## Homo sapiens TUSC2 Tumor suppressor candidate 2

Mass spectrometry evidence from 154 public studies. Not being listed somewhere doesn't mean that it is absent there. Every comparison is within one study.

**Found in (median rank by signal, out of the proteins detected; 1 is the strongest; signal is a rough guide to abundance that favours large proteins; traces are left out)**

* EGI-1 cells: rank 1100 of 5800 (1 study)
* middle temporal gyrus: rank 1300 of 3200 (1 study)
* sensorimotor cortex: rank 1400 of 3200 (1 study)
* parietal cortex: rank 1600 of 3700 (1 study)
* iPSC-derived macrophages: rank 2300 of 7200 (2 studies, 1900 to 2600)
* bronchoalveolar lavage fluid: rank 1800 of 4600 (1 study)
* SW1463 cells: rank 2500 of 8600 (1 study)
* cerebral cortex: rank 2100 of 6100 (2 studies, 1300 to 3000)
* temporal cortex: rank 2000 of 4800 (2 studies, 1900 to 2100)
* VL-17A cells: rank 2300 of 6100 (1 study)
* brain: rank 2000 of 4300 (2 studies, 1500 to 2400)
* substantia nigra: rank 2200 of 5000 (2 studies, 1600 to 2900)
* MelJuSo cells: rank 2800 of 6700 (1 study)
* medulloblastoma: rank 3100 of 8200 (1 study)
* medulloblastoma tumor: rank 3100 of 8300 (1 study)
* iPSC-derived midbrain dopaminergic neurons: rank 2800 of 6800 (2 studies, 2000 to 3700)
* microglia: rank 3000 of 7200 (1 study)
* MCF7 cells: rank 3200 of 7500 (6 studies, 1600 to 4200)
* articular chondrocytes: rank 3200 of 7200 (1 study)
* 22Rv1 cells: rank 2700 of 4900 (3 studies, 2400 to 4400)
* hippocampus: rank 2700 of 4700 (2 studies, 2400 to 3000)
* temporal lobe: rank 2400 of 3800 (1 study)
* colon organoids: rank 3300 of 6800 (1 study)
* PC-3 cells: rank 3400 of 7200 (4 studies, 2100 to 4000)
* Huh7 cells: rank 3900 of 9800 (3 studies, 2700 to 7200)
* SK-MEL-147 cells: rank 3600 of 8000 (1 study)
* MIA PaCa-2 cells: rank 3700 of 8600 (1 study)
* pancreatic islets: rank 3400 of 6900 (1 study)
* BLM cells: rank 3700 of 7700 (1 study)
* iPSC-derived dopaminergic neurons: rank 3900 of 8800 (1 study)
* brain endothelial cells: rank 3900 of 8500 (1 study)
* AGS cells: rank 3000 of 5300 (3 studies, 2800 to 3800)
* CA1 region of hippocampus: rank 3100 of 5300 (1 study)
* U2OS cells: rank 3600 of 7400 (5 studies, 2900 to 4300)
* THP-1 macrophages (Homo sapiens with Vaccinia virus): rank 3600 of 7200 (1 study)
* occipital cortex: rank 2600 of 3800 (1 study)
* iPSC-derived neurons: rank 3800 of 8100 (3 studies, 3200 to 4600)
* THP-1 macrophages: rank 3400 of 6300 (2 studies, 3200 to 3500)
* aortic endothelial cells: rank 4000 of 8600 (1 study)
* melanoma cells: rank 3700 of 7400 (1 study)
* SH-SY5Y cells: rank 4100 of 9000 (2 studies)
* kidney endothelial cells: rank 4100 of 8500 (1 study)
* white matter: rank 3700 of 6900 (1 study)
* induced neurons: rank 3900 of 7600 (1 study)
* frontal cortex: rank 3300 of 5300 (2 studies, 2500 to 4000)
* DLD-1 cells: rank 4100 of 8100 (2 studies, 4000 to 4100)
* blood outgrowth endothelial cells: rank 4100 of 8300 (1 study)
* HMC3 cells: rank 4100 of 8200 (1 study)
* Jurkat cells: rank 4200 of 8400 (3 studies, 3900 to 4900)
* 2-cell embryo: rank 3600 of 6100 (1 study)
* LNCaP cells: rank 4100 of 7700 (2 studies, 4000 to 4200)
* colon goblet cells: rank 3800 of 6800 (1 study)
* induced pluripotent stem cells: rank 4200 of 7900 (4 studies, 3300 to 5000)
* germinal vesicle oocytes: rank 3600 of 6000 (1 study)
* MM.1S cells: rank 3500 of 5400 (1 study)
* SK-MEL-2 cells: rank 4200 of 8000 (1 study)
* A2780 cells: rank 4100 of 7600 (2 studies, 3500 to 4700)
* HAP1 cells: rank 4200 of 7800 (4 studies, 3800 to 5700)
* cardiac endothelial cells: rank 4400 of 8400 (1 study)
* cortical organoids: rank 3800 of 6100 (1 study)
* liver endothelial cells: rank 4500 of 8400 (1 study)
* lung endothelial cells: rank 4600 of 8500 (1 study)
* SW480 cells: rank 4600 of 8500 (3 studies, 3200 to 4900)
* HEK293 cells: rank 4200 of 7100 (9 studies, middle half 3300 to 4800)
* NCI-H1975 cells: rank 4500 of 7900 (1 study)
* umbilical vein endothelial cells: rank 4100 of 6500 (1 study)
* HT-29 cells: rank 4600 of 8300 (2 studies, 4300 to 5000)
* exocrine pancreas: rank 4200 of 6700 (1 study)
* THP-1 cells: rank 4300 of 7100 (1 study)
* glioblastoma: rank 4700 of 8300 (2 studies, 4000 to 5300)
* T47D cells: rank 4000 of 5900 (1 study)
* HUVEC: rank 4500 of 7500 (2 studies, 4000 to 5000)
* HepG2 cells: rank 4700 of 8000 (4 studies, 3600 to 6200)
* Panc-1 cells: rank 4500 of 7200 (4 studies, 3000 to 5000)
* endothelial colony forming cells: rank 4800 of 8300 (1 study)
* MCF10A cells: rank 4800 of 8400 (2 studies, 4000 to 5600)
* pancreas: rank 4200 of 6200 (1 study)
* LPS141 cells: rank 4800 of 8200 (1 study)
* HCT116 cells: rank 4900 of 8500 (4 studies, 4200 to 6800)
* ovarian tumor: rank 5100 of 8900 (1 study)
* skin fibroblasts: rank 4600 of 7300 (2 studies, 3400 to 5800)
* lymphoma cell lines: rank 5200 of 9100 (1 study)
* prefrontal cortex: rank 5000 of 8500 (1 study)
* kidney cortex: rank 4300 of 6200 (1 study)
* cancer cell lines: rank 4800 of 7300 (1 study)
* KM12C cells: rank 4700 of 6800 (1 study)
* A431 cells: rank 5100 of 7900 (1 study)
* HEK293T cells: rank 5000 of 7400 (11 studies, middle half 3900 to 5200)
* NCI-H2030 cells: rank 5100 of 7900 (1 study)
* NCI-H660 cells: rank 5700 of 9500 (1 study)
* prostate cancer cells: rank 5700 of 9600 (1 study)
* skin organoid epidermis: rank 4900 of 7100 (1 study)
* K562 cells: rank 5200 of 7500 (2 studies, 4700 to 5600)
* hippocampal graft (Homo sapiens with Mus musculus): rank 5200 of 7600 (1 study)
* colorectal tumor: rank 6100 of 10000 (1 study)
* iPSC-derived cardiomyocytes: rank 6400 of 11000 (1 study)
* PSN1 cells: rank 5800 of 8900 (1 study)
* lung: rank 5800 of 8800 (1 study)
* A549 cells: rank 5600 of 8100 (3 studies, 2900 to 6500)
* trophectoderm-like cells: rank 6000 of 8600 (1 study)
* SK-MEL-28 cells: rank 6900 of 11000 (1 study)
* 1321N1 cells: rank 7000 of 11000 (1 study)

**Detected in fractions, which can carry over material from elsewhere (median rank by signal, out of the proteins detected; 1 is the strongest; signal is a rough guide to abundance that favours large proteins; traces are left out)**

* angular gyrus, sarkosyl-insoluble fraction: rank 1500 of 7500 (1 study)

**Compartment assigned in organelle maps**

* cytosol: NCI-H727 cells, iNeurons

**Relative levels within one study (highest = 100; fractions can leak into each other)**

* endometrium cancer cell lines 100, stomach cancer cell lines 90, central nervous system cancer cell lines 90, prostate cancer cell lines 79, down to thyroid cancer cells 44
* SK-BR-3 cells 100, HCC1937 cells 74, BT-549 cells 70, HCC1954 cells 69, down to HCC1569 cells 47
* SK-MEL-3 cells 100, SH-4 cells 52, G-361 cells 50, RPMI-7951 cells 36, down to SK-MEL-1 cells 22
* HLE cells 100, SNU-182 cells 83, HuH-6 cells 78, HuH-1 cells 71, down to SNU-387 cells 22
* SK-MEL-147 cells 100, BLM cells 94, MCF7 cells 75, SK-MEL-2 cells 73, down to K562 cells 12
* HLE cells 100, PH5CH-LTm cells 95, PH5CM-LTb1 cells 86, SNU-182 cells 83, down to SNU-387 cells 22

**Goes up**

* adrenocortical tumour vs normal adrenal tissue, in adrenal gland tissue from children: 1.8x (n=32)
* SARS-CoV-2 infection (24 h) vs mock, in human Calu-3 cells: 1.4x (n=3)
* cortical organoids (IDMA medium) vs undifferentiated iPSCs, in 10-week cortical organoids differentiated from human induced pluripotent stem cells vs human induced pluripotent stem cells (UCLiOO017-A-1 line): quantified only in IDMA organoid (n=3)
* chronic heat stress 39 °C for 4 days vs 37 °C, wild type, in human HEK293T cells: 1.8x (n=3)
* chronic heat stress 39 °C for 4 days vs 37 °C, Hsp90α knockout, in human HEK293T cells: 1.6x (n=3)
* narciclasine (24 h) vs DMSO, in human HMC3 microglial cells: 1.6x (n=3)
* Inflachromene (5 days) vs untreated, in proliferative early-passage human IMR90 lung fibroblasts: 1.7x (n=3)
* replicative senescence vs proliferative cells, in human IMR90 lung fibroblasts: 1.5x (n=4)
* FAM134C-GFP rescue vs double knockout without rescue, in human H9 embryonic stem cell-derived induced neurons at day 12 of differentiation: 1.7x (n=3)
* iPSC 201B7 vs parental dermal fibroblasts, in human induced pluripotent stem cells 201B7 vs human dermal fibroblasts HDF1388 in culture: 2.7x (n=3)
* passage 0 vs day 17 of differentiation, in human induced pluripotent stem cells differentiated into keratinocytes in culture: 2.1x (n=5)
* LNCaP prostate cancer cells vs benign RWPE-1 cells, both in MEM, in human LNCaP prostate cancer cells vs human RWPE-1 benign prostate epithelial cells: 1.7x (n=3)
* day 15 of differentiation vs day 0, wild type, in human LUHMES cells differentiated towards neurons in culture: 2.2x (n=3)
* PC3 prostate cancer cells vs benign RWPE-1 cells, both in MEM, in human PC3 prostate cancer cells vs human RWPE-1 benign prostate epithelial cells: 2.7x (n=3)
* 10 µM TBBPA vs DMSO (8 days), in in vitro differentiated human SGBS adipocytes: 1.8x (n=4)
* M2-like polarization (IL-4 + IL-13) vs M0 macrophages, in PMA-differentiated human THP-1 macrophages: quantified only in M2 (n=3)
* TBXT-inhibiting DARPin D4 vs control DARPin E3_5, both with non-targeting sgRNA, in human UM-Chor1 chordoma cells expressing Cas9: 1.6x (n=3)

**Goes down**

* c9+FTLD-TDP vs healthy control, in brain tissue from human donors: 2.9x (n=10)
* Torin vs DMSO, in cultured human cells (FamC set): 1.4x (n=4)
* TGFB1 (10 ng/mL, 48 h) vs untreated, in human HCCLM3 hepatocellular carcinoma cells: 2.8x (n=3)
* chronic heat stress 39 °C for 1 day vs 37 °C, Hsp90α knockout, in human HEK293T cells: 1.8x (n=3)
* venetoclax-azacitidine resistant subline vs parental, in human HL-60 acute myeloid leukemia cells: 3.2x (n=4)
* day 17 of differentiation vs day 0, in human induced pluripotent stem cells differentiated into keratinocytes in culture: 2x (n=5)
* day 7 of neuronal differentiation vs undifferentiated iPSCs, in human KOLF2.1J iPSCs differentiated into neurons in culture: 1.7x (n=5)
* day 10 of neuronal differentiation vs undifferentiated iPSCs, in human KOLF2.1J iPSCs differentiated into neurons in culture: 1.8x (n=5)
* day 14 of neuronal differentiation vs undifferentiated iPSCs, in human KOLF2.1J iPSCs differentiated into neurons in culture: 1.6x (n=5)
* HSV-1 (MOI 1, 5 days) vs mock infection, in human iPSC-derived (KOLF2.1J) neurons differentiated for 21 days: 1.7x (n=3)
* compound T (48 h) vs DMSO, in human LNCaP cells: 1.6x (n=3)
* co-culture with neural progenitor cells vs spheroids alone, in human MCF-7 breast cancer cells FACS-sorted from 3D spheroids: 2x (n=4)
* IFN-γ (48 h) vs no IFN-γ, both with PTP4A1 siRNA, in human NCI-H1944 lung adenocarcinoma cells: 1.4x (n=3)
* DOT1L inhibitor plus EZH2 inhibitor vs DMSO, in human OCI-Ly8 diffuse large B cell lymphoma cells: 1.6x (n=4)
* day 59 duct-like organoids vs day 13 pancreatic progenitors, in pancreatic cells differentiated in vitro from human embryonic stem cell line HUES8: 1.3x (n=3)

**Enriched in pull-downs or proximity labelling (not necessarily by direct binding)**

* GFP-TRIB3 pull-down vs GFP alone, in anti-GFP pull-downs from human HEK293T cells transiently expressing GFP-fusion proteins: 11x (n=3)
* GFP-TRIB3 N-terminal deletion pull-down vs GFP alone, in anti-GFP pull-downs from human HEK293T cells transiently expressing GFP-fusion proteins: 8.6x (n=3)
* GFP-TRIB3 C-terminal deletion pull-down vs GFP alone, in anti-GFP pull-downs from human HEK293T cells transiently expressing GFP-fusion proteins: 8.8x (n=3)

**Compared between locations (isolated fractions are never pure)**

* nucleus vs cytosol, resting cells, in Homo sapiens CD4+ T cells: 2x lower (n=3)

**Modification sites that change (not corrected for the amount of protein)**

* S50 phosphorylation (O75896): vvDD-IL2 vaccinia virus infection vs mock, in human PANC-1 pancreatic carcinoma cells: 1.3x lower (n=4)